# RHTO_05011 40S ribosomal protein s3, Rhodotorula toruloides

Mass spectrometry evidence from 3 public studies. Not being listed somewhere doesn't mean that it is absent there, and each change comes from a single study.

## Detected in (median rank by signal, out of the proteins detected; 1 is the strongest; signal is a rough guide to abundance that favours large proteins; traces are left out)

* cultured cells	no. 54 of 2800 (3 studies, 52 to 120)

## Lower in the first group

* xylose vs glucose as sole carbon source [Rhodotorula toruloides CBS 14 cells grown in batch bioreactor cultures under nitrogen limitation]: 1.6x (n=3)
* 120 h stationary phase vs 48 h exponential phase [Rhodotorula toruloides cells grown on xylose in batch bioreactors]: 1.5x (n=3)